Title: SCO4912, Aldehyde dehydrogenase in Streptomyces coelicolor

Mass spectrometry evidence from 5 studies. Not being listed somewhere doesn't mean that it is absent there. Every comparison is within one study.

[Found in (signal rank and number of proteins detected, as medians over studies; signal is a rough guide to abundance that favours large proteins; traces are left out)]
- cultured cells — #780 of 1900 (4 studies, 670 to 1000)

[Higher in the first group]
- strain 2H1I vs wild type — Streptomyces coelicolor colonies grown on SFM agar — 1.6× (n=3)
- strain 9H1A vs wild type — Streptomyces coelicolor colonies grown on SFM agar — 1.8× (n=3)
- atrA overexpression vs empty vector, both in scbA deletion strain, 27 h — Streptomyces coelicolor A3(2) scbA deletion strains grown on solid 79NG medium — 2.6× (n=3)

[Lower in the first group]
- tetracycline (0.25 µg/ml, 2 h) vs untreated, in wild type — 70S ribosome fractions from wild-type Streptomyces coelicolor A3(2) cells — 2× (n=4)